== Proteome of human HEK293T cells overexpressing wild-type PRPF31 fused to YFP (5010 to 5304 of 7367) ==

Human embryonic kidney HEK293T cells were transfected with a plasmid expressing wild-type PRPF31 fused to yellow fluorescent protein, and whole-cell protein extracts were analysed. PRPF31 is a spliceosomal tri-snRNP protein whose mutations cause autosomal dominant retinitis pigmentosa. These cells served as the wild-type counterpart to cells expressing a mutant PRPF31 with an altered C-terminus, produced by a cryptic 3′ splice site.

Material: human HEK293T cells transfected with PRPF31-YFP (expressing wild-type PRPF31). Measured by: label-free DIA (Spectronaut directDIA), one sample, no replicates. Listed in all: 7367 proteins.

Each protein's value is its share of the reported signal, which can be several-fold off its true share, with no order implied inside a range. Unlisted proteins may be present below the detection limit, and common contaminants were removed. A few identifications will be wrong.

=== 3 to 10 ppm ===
Mitochondrial potassium channel ATP-binding subunit (ABCB8) [Q9NUT2]; Tyrosine-protein kinase ABL2 (ABL2) [P42684]; Isobutyryl-CoA dehydrogenase, mitochondrial (ACAD8) [Q9UKU7]; Actin-related protein 5 (ACTR5) [Q9H9F9]; Actin-related protein 6 (ACTR6) [Q9GZN1]; Double-stranded RNA-specific editase 1 (ADARB1) [P78563]; Adhesion G protein-coupled receptor L2 (ADGRL2) [O95490]; A-kinase anchor protein 13 (AKAP13) [Q12802]; Dol-P-Glc:Glc(2)Man(9)GlcNAc(2)-PP-Dol alpha-1,2-glucosyltransferase (ALG10/ALG10B) [Q5BKT4]; Probable RNA/DNA demethylase ALKBH6 (ALKBH6) [Q3KRA9]; Ankyrin repeat domain-containing protein 46 (ANKRD46) [Q86W74]; Ankyrin repeat and SAM domain-containing protein 1A (ANKS1A) [Q92625]; AP-1 complex subunit sigma-3 (AP1S3) [Q96PC3]; AP-3 complex subunit mu-2 (AP3M2) [P53677]; AP-3 complex subunit sigma-2 (AP3S2) [P59780]; AP-4 complex subunit beta-1 (AP4B1) [Q9Y6B7]; AP-4 complex subunit sigma-1 (AP4S1) [Q9Y587]; DNA dC->dU-editing enzyme APOBEC-3F (APOBEC3F) [Q8IUX4]; Rho GTPase-activating protein 21 (ARHGAP21) [Q5T5U3]; Rho guanine nucleotide exchange factor 12 (ARHGEF12) [Q9NZN5]; Protein ARK2N (ARK2N) [Q96B23]; LisH domain-containing protein ARMC9 (ARMC9) [Q7Z3E5]; Arylsulfatase B (ARSB) [P15848]; Probable bifunctional dTTP/UTP pyrophosphatase/methyltransferase protein (ASMTL) [O95671]; Ubiquitin-like protein ATG12 (ATG12) [O94817]; Cysteine protease ATG4A (ATG4A) [Q8WYN0]; Calcium-transporting ATPase type 2C member 1 (ATP2C1) [P98194]; ATP synthase mitochondrial F1 complex assembly factor 2 (ATPAF2) [Q8N5M1]; Serine/threonine-protein kinase ATR (ATR) [Q13535]; Attractin (ATRN) [O75882].
BCAS3 microtubule associated cell migration factor (BCAS3) [Q9H6U6]; Bcl-2-like protein 1 (BCL2L1) [Q07817]; Bcl-2-like protein 2 (BCL2L2) [Q92843]; B-cell CLL/lymphoma 7 protein family member C (BCL7C) [Q8WUZ0]; Breakpoint cluster region protein (BCR) [P11274]; BEN domain-containing protein 3 (BEND3) [Q5T5X7]; Biogenesis of lysosome-related organelles complex 1 subunit 3 (BLOC1S3) [Q6QNY0]; Bridge-like lipid transfer protein family member 3A (BLTP3A) [Q6BDS2]; Polycomb complex protein BMI-1 (BMI1) [P35226]; Breast cancer metastasis-suppressor 1-like protein (BRMS1L) [Q5PSV4]; Protein Njmu-R1 (C17orf75) [Q9HAS0]; Uncharacterized protein C1orf198 (C1orf198) [Q9H425]; UPF0415 protein C7orf25 (C7orf25) [Q9BPX7]; Caspase activity and apoptosis inhibitor 1 (CAAP1) [Q9H8G2]; Splicing factor Cactin (CACTIN) [Q8WUQ7]; Guided entry of tail-anchored proteins factor CAMLG (CAMLG) [P49069]; Coiled-coil and C2 domain-containing protein 1B (CC2D1B) [Q5T0F9]; Coiled-coil domain-containing protein 127 (CCDC127) [Q96BQ5]; Cyclin-D1-binding protein 1 (CCNDBP1) [O95273]; CD44 antigen (CD44) [P16070]; Cyclin-dependent kinase 19 (CDK19) [Q9BWU1]; Centromere protein X (CENPX) [A8MT69]; Centrosomal protein of 135 kDa (CEP135) [Q66GS9]; Centrosomal protein of 76 kDa (CEP76) [Q8TAP6]; Cingulin (CGN) [Q9P2M7]; Chromodomain-helicase-DNA-binding protein 2 (CHD2) [O14647]; Chromosome transmission fidelity protein 18 homolog (CHTF18) [Q8WVB6]; Cip1-interacting zinc finger protein (CIZ1) [Q9ULV3]; Protein canopy homolog 4 (CNPY4) [Q8N129]; Cochlin (COCH) [O43405].
COMM domain-containing protein 5 (COMMD5) [Q9GZQ3]; Catechol O-methyltransferase domain-containing protein 1 (COMTD1) [Q86VU5]; Cytochrome c oxidase assembly protein COX11, mitochondrial (COX11) [Q9Y6N1]; CREB-regulated transcription coactivator 1 (CRTC1) [Q6UUV9]; Casein kinase I isoform delta (CSNK1D) [P48730]; CTD nuclear envelope phosphatase 1 (CTDNEP1) [O95476]; CUE domain-containing protein 2 (CUEDC2) [Q9H467]; Cullin-9 (CUL9) [Q8IWT3]; Neuferricin (CYB5D2) [Q8WUJ1]; Death domain-associated protein 6 (DAXX) [Q9UER7]; DCN1-like protein 4 (DCUN1D4) [Q92564]; D-glutamate cyclase, mitochondrial (DGLUCY) [Q7Z3D6]; Dehydrodolichyl diphosphate synthase complex subunit DHDDS (DHDDS) [Q86SQ9]; Dehydrogenase/reductase SDR family member 1 (DHRS1) [Q96LJ7]; Dehydrogenase/reductase SDR family member 11 (DHRS11) [Q6UWP2]; Dystrophin (DMD) [P11532]; DmX-like protein 1 (DMXL1) [Q9Y485]; Dedicator of cytokinesis protein 1 (DOCK1) [Q14185]; Protein DOP1B (DOP1B) [Q9Y3R5]; Protein C-mannosyl-transferase DPY19L1 (DPY19L1) [Q2PZI1]; tRNA-dihydrouridine(16/17) synthase [NAD(P)(+)]-like (DUS1L) [Q6P1R4]; Cytoplasmic dynein 2 intermediate chain 2 (DYNC2I2) [Q96EX3]; Erythroid differentiation-related factor 1 (EDRF1) [Q3B7T1]; Ephrin-B1 (EFNB1) [P98172]; Peroxisomal bifunctional enzyme (EHHADH) [Q08426]; Epidermal growth factor receptor kinase substrate 8 (EPS8) [Q12929]; Receptor tyrosine-protein kinase erbB-2 (ERBB2) [P04626]; Glutamate-rich protein 5 (ERICH5) [Q6P6B1]; Exonuclease 3'-5' domain-containing protein 2 (EXD2) [Q9NVH0]; Soluble lamin-associated protein of 75 kDa (FAM169A) [Q9Y6X4].
Protein FAM98C (FAM98C) [Q17RN3]; F-box/LRR-repeat protein 19 (FBXL19) [Q6PCT2]; F-box only protein 42 (FBXO42) [Q6P3S6]; F-box/SPRY domain-containing protein 1 (FBXO45) [P0C2W1]; Ferredoxin-2, mitochondrial (FDX2) [Q6P4F2]; Protein fem-1 homolog B (FEM1B) [Q9UK73]; Choline/ethanolamine transporter FLVCR1 (FLVCR1) [Q9Y5Y0]; FAD-dependent oxidoreductase domain-containing protein 2 (FOXRED2) [Q8IWF2]; Large ribosomal subunit protein mL64 (GADD45GIP1) [Q8TAE8]; N-acetylgalactosamine kinase (GALK2) [Q01415]; Ganglioside-induced differentiation-associated protein 1 (GDAP1) [Q8TB36]; Ganglioside-induced differentiation-associated protein 2 (GDAP2) [Q9NXN4]; GRB10-interacting GYF protein 1 (GIGYF1) [O75420]; D-glucuronyl C5-epimerase (GLCE) [O94923]; Glycosylated lysosomal membrane protein (GLMP) [Q8WWB7]; Glycosyltransferase 8 domain-containing protein 1 (GLT8D1) [Q68CQ7]; Glycolipid transfer protein (GLTP) [Q9NZD2]; Golgin subfamily A member 4 (GOLGA4) [Q13439]; Glycerol-3-phosphate acyltransferase 1, mitochondrial (GPAM) [Q9HCL2]; Glycerol-3-phosphate acyltransferase 4 (GPAT4) [Q86UL3]; Protein GPR108 (GPR108) [Q9NPR9]; G protein-coupled receptor kinase 6 (GRK6) [P43250]; Guanosine-3',5'-bis(diphosphate) 3'-pyrophosphohydrolase MESH1 (HDDC3) [Q8N4P3]; HEAT repeat-containing protein 6 (HEATR6) [Q6AI08]; Hypoxia-inducible factor 1-alpha inhibitor (HIF1AN) [Q9NWT6]; Protein HIRA (HIRA) [P54198]; Heat shock 70 kDa protein 13 (HSPA13) [P48723]; Basement membrane-specific heparan sulfate proteoglycan core protein (HSPG2) [P98160]; Hyccin (HYCC1) [Q9BYI3]; Intraflagellar transport protein 74 homolog (IFT74) [Q96LB3].
Intraflagellar transport protein 81 homolog (IFT81) [Q8WYA0]; Protein ILRUN (ILRUN) [Q9H6K1]; Inhibitor of growth protein 4 (ING4) [Q9UNL4]; Type II inositol 1,4,5-trisphosphate 5-phosphatase (INPP5B) [P32019]; Integrator complex subunit 2 (INTS2) [Q9H0H0]; Integrator complex subunit 8 (INTS8) [Q75QN2]; Importin-13 (IPO13) [O94829]; IQ motif and SEC7 domain-containing protein 1 (IQSEC1) [Q6DN90]; Iron-responsive element-binding protein 2 (IREB2) [P48200]; Protein Jade-3 (JADE3) [Q92613]; Junction-mediating and -regulatory protein (JMY) [Q8N9B5]; Transcription factor JunD (JUND) [P17535]; Histone acetyltransferase KAT6A (KAT6A) [Q92794]; Kelch repeat and BTB domain-containing protein 4 (KBTBD4) [Q9NVX7]; Kelch repeat and BTB domain-containing protein 7 (KBTBD7) [Q8WVZ9]; E3 ubiquitin-protein ligase KCMF1 (KCMF1) [Q9P0J7]; BTB/POZ domain-containing protein KCTD3 (KCTD3) [Q9Y597]; Kinesin-like protein KIF13B (KIF13B) [Q9NQT8]; Kelch-like protein 42 (KLHL42) [Q9P2K6]; Kinase suppressor of Ras 1 (KSR1) [Q8IVT5]; Lethal(3)malignant brain tumor-like protein 3 (L3MBTL3) [Q96JM7]; DNA ligase 4 (LIG4) [P49917]; Microtubule-associated protein 1A (MAP1A) [P78559]; Methionine--tRNA ligase, mitochondrial (MARS2) [Q96GW9]; Serine/threonine-protein kinase greatwall (MASTL) [Q96GX5]; MAP3K12-binding inhibitory protein 1 (MBIP) [Q9NS73]; Calcium uniporter regulatory subunit MCUb, mitochondrial (MCUB) [Q9NWR8]; Mediator of RNA polymerase II transcription subunit 18 (MED18) [Q9BUE0]; Mediator of RNA polymerase II transcription subunit 22 (MED22) [Q15528]; N(6)-adenosine-methyltransferase non-catalytic subunit METTL14 (METTL14) [Q9HCE5].
Alpha-1,3-mannosyl-glycoprotein 2-beta-N-acetylglucosaminyltransferase (MGAT1) [P26572]; E3 ubiquitin-protein ligase MIB1 (MIB1) [Q86YT6]; [F-actin]-monooxygenase MICAL3 (MICAL3) [Q7RTP6]; E3 ubiquitin-protein ligase Midline-1 (MID1) [O15344]; Mitochondrial dynamics protein MIEF1 (MIEF1) [Q9NQG6]; Mesoderm induction early response protein 3 (MIER3) [Q7Z3K6]; MIF4G domain-containing protein (MIF4GD) [A9UHW6]; Adenylyltransferase and sulfurtransferase MOCS3 (MOCS3) [O95396]; DBH-like monooxygenase protein 1 (MOXD1) [Q6UVY6]; rRNA methyltransferase 2, mitochondrial (MRM2) [Q9UI43]; Mitochondrial fission regulator 1 (MTFR1) [Q15390]; Mitochondrial ribosome-associated GTPase 1 (MTG1) [Q9BT17]; Myotubularin (MTM1) [Q13496]; Myeloid-associated differentiation marker (MYADM) [Q96S97]; Cytoplasmic protein NCK2 (NCK2) [O43639]; Neuronal calcium sensor 1 (NCS1) [P62166]; Nebulette (NEBL) [O76041]; Nexilin (NEXN) [Q0ZGT2]; Homeobox protein Nkx-2.4 (NKX2-4) [Q9H2Z4]; Iron-sulfur cluster transfer protein NUBPL (NUBPL) [Q8TB37]; Protein OS-9 (OS9) [Q13438]; Oxysterol-binding protein-related protein 3 (OSBPL3) [Q9H4L5]; OTU domain-containing protein 3 (OTUD3) [Q5T2D3]; Prolyl 3-hydroxylase 3 (P3H3) [Q8IVL6]; PAN2-PAN3 deadenylation complex subunit PAN3 (PAN3) [Q58A45]; Pantothenate kinase 2, mitochondrial (PANK2) [Q9BZ23]; Pantothenate kinase 3 (PANK3) [Q9H999]; Paired box protein Pax-6 (PAX6) [P26367]; Protein PAXX (PAXX) [Q9BUH6]; Pre-B-cell leukemia transcription factor 1 (PBX1) [P40424].
Pre-B-cell leukemia transcription factor 2 (PBX2) [P40425]; Protocadherin-7 (PCDH7) [O60245]; Polycomb group RING finger protein 6 (PCGF6) [Q9BYE7]; Pecanex-like protein 3 (PCNX3) [Q9H6A9]; [Pyruvate dehydrogenase (acetyl-transferring)] kinase isozyme 2, mitochondrial (PDK2) [Q15119]; [Pyruvate dehydrogenase [acetyl-transferring]]-phosphatase 1, mitochondrial (PDP1) [Q9P0J1]; p53 and DNA damage-regulated protein 1 (PDRG1) [Q9NUG6]; 6-phosphofructo-2-kinase/fructose-2,6-bisphosphatase 3 (PFKFB3) [Q16875]; Phagosome assembly factor 1 (PHAF1) [Q9BSU1]; PHD finger protein 14 (PHF14) [O94880]; Phosphorylase b kinase regulatory subunit beta (PHKB) [Q93100]; PHD and RING finger domain-containing protein 1 (PHRF1) [Q9P1Y6]; E3 SUMO-protein ligase PIAS2 (PIAS2) [O75928]; Pituitary homeobox 1 (PITX1) [P78337]; Inactive phospholipase C-like protein 2 (PLCL2) [Q9UPR0]; Pleckstrin homology domain-containing family M member 2 (PLEKHM2) [Q8IWE5]; DNA-directed RNA polymerase III subunit RPC7 (POLR3G) [O15318]; Protein O-mannose kinase (POMK) [Q9H5K3]; POU domain, class 5, transcription factor 1 (POU5F1) [Q01860]; Neurabin-1 (PPP1R9A) [Q9ULJ8]; Serine/threonine-protein phosphatase 6 regulatory subunit 2 (PPP6R2) [O75170]; cAMP-dependent protein kinase type I-beta regulatory subunit (PRKAR1B) [P31321]; Protein kinase C zeta type (PRKCZ) [Q05513]; cGMP-dependent protein kinase 1 (PRKG1) [Q13976]; PRKR-interacting protein 1 (PRKRIP1) [Q9H875]; Protein arginine N-methyltransferase 7 (PRMT7) [Q9NVM4]; Prostamide/prostaglandin F synthase (PRXL2B) [Q8TBF2]; Prostaglandin reductase 2 (PTGR2) [Q8N8N7]; Phosphatidylglycerophosphatase and protein-tyrosine phosphatase 1 (PTPMT1) [Q8WUK0]; Receptor-type tyrosine-protein phosphatase delta (PTPRD) [P23468].
6-pyruvoyl tetrahydrobiopterin synthase (PTS) [Q03393]; Paxillin (PXN) [P49023]; Rab11 family-interacting protein 5 (RAB11FIP5) [Q9BXF6]; Ras-related protein Rab-24 (RAB24) [Q969Q5]; Rab-3A-interacting protein (RAB3IP) [Q96QF0]; Rab-like protein 2A (RABL2A/RABL2B) [Q9UBK7]; Helicase ARIP4 (RAD54L2) [Q9Y4B4]; Ran-binding protein 10 (RANBP10) [Q6VN20]; Retinol dehydrogenase 10 (RDH10) [Q8IZV5]; Receptor expression-enhancing protein 2 (REEP2) [Q9BRK0]; Regulator of G-protein signaling 10 (RGS10) [O43665]; Receptor-interacting serine/threonine-protein kinase 1 (RIPK1) [Q13546]; Retinitis pigmentosa 9 protein (RP9) [Q8TA86]; RWD domain-containing protein 2B (RWDD2B) [P57060]; Retinoic acid receptor RXR-alpha (RXRA) [P19793]; Protein S100-A13 (S100A13) [Q99584]; Sal-like protein 2 (SALL2) [Q9Y467]; Spindle assembly abnormal protein 6 homolog (SASS6) [Q6UVJ0]; Protein-associating with the carboxyl-terminal domain of ezrin (SCYL3) [Q8IZE3]; Succinate dehydrogenase assembly factor 2, mitochondrial (SDHAF2) [Q9NX18]; Sentrin-specific protease 1 (SENP1) [Q9P0U3]; Neuronal-specific septin-3 (SEPTIN3) [Q9UH03]; N-sulphoglucosamine sulphohydrolase (SGSH) [P51688]; SH3KBP1-binding protein 1 (SHKBP1) [Q8TBC3]; Homeobox protein SIX1 (SIX1) [Q15475]; SLAIN motif-containing protein 1 (SLAIN1) [Q8ND83]; Histone RNA hairpin-binding protein (SLBP) [Q14493]; Monocarboxylate transporter 10 (SLC16A10) [Q8TF71]; Brain mitochondrial carrier protein 1 (SLC25A14) [O95258]; Solute carrier family 25 member 33 (SLC25A33) [Q9BSK2].
Solute carrier family 35 member E1 (SLC35E1) [Q96K37]; Small integral membrane protein 12 (SMIM12) [Q96EX1]; Histone-lysine N-methyltransferase SMYD3 (SMYD3) [Q9H7B4]; Synaptosomal-associated protein 47 (SNAP47) [Q5SQN1]; Sorting nexin-30 (SNX30) [Q5VWJ9]; Sorbin and SH3 domain-containing protein 1 (SORBS1) [Q9BX66]; SPATS2-like protein (SPATS2L) [Q9NUQ6]; Cytospin-B (SPECC1) [Q5M775]; Cytospin-A (SPECC1L) [Q69YQ0]; Spatacsin (SPG11) [Q96JI7]; Sulfide:quinone oxidoreductase, mitochondrial (SQOR) [Q9Y6N5]; Stimulator of interferon genes protein (STING1) [Q86WV6]; Syntaxin-10 (STX10) [O60499]; Syntaxin-6 (STX6) [O43752]; Synaptojanin-1 (SYNJ1) [O43426]; TGF-beta-activated kinase 1 and MAP3K7-binding protein 2 (TAB2) [Q9NYJ8]; Protein TANC1 (TANC1) [Q9C0D5]; Antigen peptide transporter 2 (TAP2) [Q03519]; Tudor domain-containing protein 7 (TDRD7) [Q8NHU6]; Transcriptional enhancer factor TEF-1 (TEAD1) [P28347]; Transcription elongation factor, mitochondrial (TEFM) [Q96QE5]; Terminal nucleotidyltransferase 4B (TENT4B) [Q8NDF8]; Trimethylguanosine synthase (TGS1) [Q96RS0]; Fructose-2,6-bisphosphatase TIGAR (TIGAR) [Q9NQ88]; Mitochondrial import inner membrane translocase subunit Tim17-A (TIMM17A) [Q99595]; Transducin-like enhancer protein 4 (TLE4) [Q04727]; Transmembrane protein 177 (TMEM177) [Q53S58]; Transmembrane protein 237 (TMEM237) [Q96Q45]; Transmembrane protein 87A (TMEM87A) [Q8NBN3]; E3 ubiquitin-protein ligase TRIM11 (TRIM11) [Q96F44].
E3 ubiquitin-protein ligase TRIM56 (TRIM56) [Q9BRZ2]; Triple functional domain protein (TRIO) [O75962]; TRIO and F-actin-binding protein (TRIOBP) [Q9H2D6]; Mitochondrial tRNA-specific 2-thiouridylase 1 (TRMU) [O75648]; TSC22 domain family protein 2 (TSC22D2) [O75157]; Testis-specific Y-encoded-like protein 2 (TSPYL2) [Q9H2G4]; TELO2-interacting protein 2 (TTI2) [Q6NXR4]; Tubulin beta-4A chain (TUBB4A) [P04350]; Dolichyl-diphosphooligosaccharide--protein glycosyltransferase subunit TUSC3 (TUSC3) [Q13454]; Ubiquinol-cytochrome c reductase complex assembly factor 4 (UQCC4) [Q4G0I0]; Protein UXT (UXT) [Q9UBK9]; WD repeat-containing protein 35 (WDR35) [Q9P2L0]; WD repeat-containing protein 37 (WDR37) [Q9Y2I8]; WD repeat-containing protein 47 (WDR47) [O94967]; WD repeat domain-containing protein 83 (WDR83) [Q9BRX9]; WD repeat-containing protein 89 (WDR89) [Q96FK6]; Xyloside xylosyltransferase 1 (XXYLT1) [Q8NBI6]; YEATS domain-containing protein 2 (YEATS2) [Q9ULM3]; Zinc finger FYVE domain-containing protein 1 (ZFYVE1) [Q9HBF4]; Zinc finger CCCH-type with G patch domain-containing protein (ZGPAT) [Q8N5A5]; Zinc finger protein 148 (ZNF148) [Q9UQR1]; Zinc finger protein 330 (ZNF330) [Q9Y3S2]; Zinc finger protein 609 (ZNF609) [O15014]; Zinc finger protein 771 (ZNF771) [Q7L3S4]; E3 ubiquitin-protein ligase ZNRF2 (ZNRF2) [Q8NHG8].